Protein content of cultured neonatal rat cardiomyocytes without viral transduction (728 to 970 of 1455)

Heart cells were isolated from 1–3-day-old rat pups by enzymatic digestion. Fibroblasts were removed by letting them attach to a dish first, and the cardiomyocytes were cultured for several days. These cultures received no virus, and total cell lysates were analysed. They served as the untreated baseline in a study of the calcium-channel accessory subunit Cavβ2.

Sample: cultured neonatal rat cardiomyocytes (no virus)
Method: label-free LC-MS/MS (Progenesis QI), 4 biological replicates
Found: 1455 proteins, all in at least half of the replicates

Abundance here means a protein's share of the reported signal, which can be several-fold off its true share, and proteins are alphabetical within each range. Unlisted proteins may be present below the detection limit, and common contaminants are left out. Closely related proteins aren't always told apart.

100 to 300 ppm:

| gene | accession |
| --- | --- |
| Acaca | P11497 |
| Agfg1 | Q4KLH5 |
| Aip | Q5FWY5 |
| Akap1 | O88884 |
| Aldh1a2 | Q63639 |
| Ankrd1 | Q8R560 |
| Ap2a2 | P18484 |
| Asns | P49088 |
| Bag6 | Q6MG49 |
| Bckdhb | P35738 |
| Bzw2 | Q9WTT7 |
| Cavin2 | Q66H98 |
| Cmpk1 | Q4KM73 |
| Col3a1 | P13941 |
| Coq6 | Q68FU7 |
| Ctsb | P00787 |
| Ddc | P14173 |
| Eif3e | Q641X8 |
| Eif4e | P63074 |
| Fkbp8 | Q3B7U9 |
| GIN1 | Q66H30 |
| Hdgf | Q8VHK7 |
| Ilf3 | Q9JIL3 |
| Isoc1 | Q6I7R3 |
| Mrpl37 | Q6AXT0 |
| Pcyox1 | Q99ML5 |
| Pdk2 | Q64536 |
| Pdp1 | O88483 |
| Plod3 | Q5U367 |
| Rala | P63322 |
| Rras | D3Z8L7 |
| S100a4 | P05942 |
| Stoml2 | Q4FZT0 |
| Tcea1 | Q4KLL0 |
| Tmlhe | Q91ZW6 |
| Trim72 | A0JPQ4 |
| Trpc1 | Q9QX01 |
| Ube2v2 | Q7M767 |
| Ubr4 | Q2TL32 |
| Uchl3 | Q91Y78 |

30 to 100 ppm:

| gene name | accession |
| --- | --- |
| Aak1 | P0C1X8 |
| Aars2 | D3ZX08 |
| Abcf1 | Q6MG08 |
| Acbd5 | A0FKI7 |
| Afap1 | Q8VH46 |
| Akap13 | F1M3G7 |
| Alad | P06214 |
| Ap2m1 | P84092 |
| Arfgap1 | Q62848 |
| Arl8b | Q66HA6 |
| Armc10 | B1WBW4 |
| Arsb | P50430 |
| Atad1 | Q505J9 |
| Atp1a3 | P06687 |
| Atp1b3 | Q63377 |
| Bckdk | Q00972 |
| Blmh | P70645 |
| Camk2g | P11730 |
| Cand2 | Q9R0L4 |
| Capns1 | Q64537 |
| Capza2 | Q3T1K5 |
| Cast | P27321 |
| Cav1 | P41350 |
| Cdc37 | Q63692 |
| Cdc5l | O08837 |
| Cdipt | P70500 |
| Ciapin1 | Q5XID1 |
| Clybl | Q5I0K3 |
| Copb2 | O35142 |
| Coro1b | O89046 |
| Cox6c2 | P11951 |
| Csde1 | P18395 |
| Csnk2b | P67874 |
| Dad1 | P61805 |
| Dcps | Q8K4F7 |
| Dctn4 | Q9QUR2 |
| Ddx39b | Q63413 |
| Ddx4 | Q64060 |
| Dnah1 | Q63164 |
| Dnaja1 | P63036 |
| Dnm2 | P39052 |
| Dtnb | P84060 |
| Dync1li2 | Q62698 |
| Edc4 | Q3ZAV8 |
| Efhd2 | Q4FZY0 |
| Ehd3 | Q8R491 |
| Eif2ak2 | Q63184 |
| Eif3b | Q4G061 |
| Eif3j | A0JPM9 |
| Elob | P62870 |
| Emc3 | Q5U2V8 |
| Eno3 | P15429 |
| Erap1 | Q9JJ22 |
| Erc1 | Q811U3 |
| Ero1a | Q8R4A1 |
| Esyt1 | Q9Z1X1 |
| Etf1 | Q5U2Q7 |
| Fam162a | Q4QQV3 |
| Farsa | Q505J8 |
| Fasn | P12785 |
| Fat3 | Q8R508 |
| Fen1 | Q5XIP6 |
| Fscn1 | P85845 |
| Gls | P13264 |
| Gpd2 | P35571 |
| Grb2 | P62994 |
| Gstt2 | P30713 |
| Gys1 | A2RRU1 |
| Hexb | Q6AXR4 |
| Hk2 | P27881 |
| Hmgcl | P97519 |
| Hnrnph1 | Q8VHV7 |
| Hnrnph2 | Q6AY09 |
| Hsd17b8 | Q6MGB5 |
| Hspa1a | Q07439 |
| Hsph1 | Q66HA8 |
| Ilf2 | Q7TP98 |
| Ilk | Q99J82 |
| Impa1 | P97697 |
| Lamp1 | P14562 |
| Lancl1 | Q9QX69 |
| Lnpep | P97629 |
| Lrrfip1 | Q66HF9 |
| M6pr | Q6AY20 |
| Macrod1 | Q8K4G6 |
| Maip1 | Q6AY04 |
| Manf | P0C5H9 |
| Mapk1 | P63086 |
| Mapk3 | P21708 |
| Mark3 | Q8VHF0 |
| Mat2b | Q5U2R0 |
| Mavs | Q66HG9 |
| Mbnl2 | F2Z3T4 |
| Mfge8 | P70490 |
| Mrpl11 | Q5XIE3 |
| Mrpl38 | Q5PQN9 |
| Mrpl40 | P83565 |
| Mt-co3 | P05505 |
| Mtor | P42346 |
| Myh11 | Q63862 |
| Myh3 | P12847 |
| Myl4 | P17209 |
| Myo1b | Q05096 |
| Naga | Q66H12 |
| Nampt | Q80Z29 |
| Ndufa11 | Q80W89 |
| Ndufv3 | Q6PCU8 |
| Nedd4 | Q62940 |
| Nit1 | Q7TQ94 |
| Nme1 | Q05982 |
| Nploc4 | Q9ES54 |
| Nqo1 | P05982 |
| Nrdc | P47245 |
| Nucb2 | Q9JI85 |
| P16391 | P16391 |
| P3h1 | Q9R1J8 |
| Pafah1b2 | O35264 |
| Pak2 | Q64303 |
| Palmd | Q4KM62 |
| Parva | Q9HB97 |
| Pde12 | Q6AXQ5 |
| Pfdn2 | B0BN18 |
| Phyh | P57093 |
| Picalm | O55012 |
| Plaa | P54319 |
| Pnp | P85973 |
| Pnpo | O88794 |
| Popdc1 | Q3BCU4 |
| Ppm1a | P20650 |
| Ppm1b | P35815 |
| Ppp2ca | P63331 |
| Ppp5c | P53042 |
| Prep | O70196 |
| Prkcd | P09215 |
| Prkra | Q4V8C7 |
| Prmt1 | Q63009 |
| Psip1 | Q812D1 |
| Psmb6 | P28073 |
| Pter | Q63530 |
| Ptgis | Q62969 |
| Ptgr2 | Q5BK81 |
| Ptpn1 | P20417 |
| Purb | Q68A21 |
| Pycr2 | Q6AY23 |
| Pyroxd2 | Q68FT3 |
| Qdpr | P11348 |
| Rab11b | O35509 |
| Rab18 | Q5EB77 |
| Rab5a | M0RC99 |
| Rad23b | Q4KMA2 |
| Ran | P62828 |
| Rap1a | P62836 |
| Rbms1 | Q5PQP1 |
| Recql5 | D4ACP5 |
| Rhot2 | Q7TSA0 |
| Rpl15 | P61314 |
| Rpl19 | P84100 |
| Rpl35 | P17078 |
| Rps27 | Q71TY3 |
| Rps27a | P62982 |
| Rps27l | P24051 |
| Sart1 | Q5XIW8 |
| Sec22b | Q4KM74 |
| Selenbp1 | Q8VIF7 |
| Sgta | O70593 |
| Skp1 | Q6PEC4 |
| Slc12a7 | Q5RK27 |
| Slc20a2 | Q63488 |
| Slc44a2 | B4F795 |
| Snrnp200 | F1LNJ2 |
| Snx1 | Q99N27 |
| Snx3 | Q5U211 |
| Sptbn2 | Q9QWN8 |
| Srsf5 | Q09167 |
| Srsf6 | G3V6S8 |
| Ssr3 | Q08013 |
| Ssr4 | Q07984 |
| Stk24 | B0LT89 |
| Strn | P70483 |
| Synpo | Q9Z327 |
| Taok1 | O88664 |
| Tekt4 | Q6AXV2 |
| Tfam | Q91ZW1 |
| Tfrc | Q99376 |
| Thrap3 | Q5M7V8 |
| Timm9 | Q9WV97 |
| Tmco1 | Q5I0H4 |
| Tmem11 | B0BN86 |
| Tmprss11g | Q5QSK2 |
| Tmx2 | Q5XIK2 |
| Top1 | Q9WUL0 |
| Tpp1 | Q9EQV6 |
| Tra2b | P62997 |
| Trim55 | Q5PQN5 |
| Tsfm | Q9QYU2 |
| Tubb2a | P85108 |
| Tubb3 | Q4QRB4 |
| Txnrd1 | O89049 |
| Ufd1 | Q9ES53 |
| Usp7 | Q4VSI4 |
| Vps29 | B2RZ78 |
| Wbp2 | Q8R478 |
| Yme1l1 | Q925S8 |